PF3D7_1361600 Fe-S assembly protein IscX, putative, Plasmodium falciparum

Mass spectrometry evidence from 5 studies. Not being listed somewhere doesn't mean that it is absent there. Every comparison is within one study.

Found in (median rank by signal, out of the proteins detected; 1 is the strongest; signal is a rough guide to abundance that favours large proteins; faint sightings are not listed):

  asexual blood stage (Plasmodium falciparum with Homo sapiens) — #810 of 5900 (1 study)
  cultured cells — #970 of 3800 (2 studies, 730 to 1200)
  gametocytes — #1300 of 4300 (1 study)
  stage V gametocytes — #1200 of 2300 (1 study)
  cultured cells (Plasmodium falciparum with Homo sapiens) — #1700 of 2500 (1 study)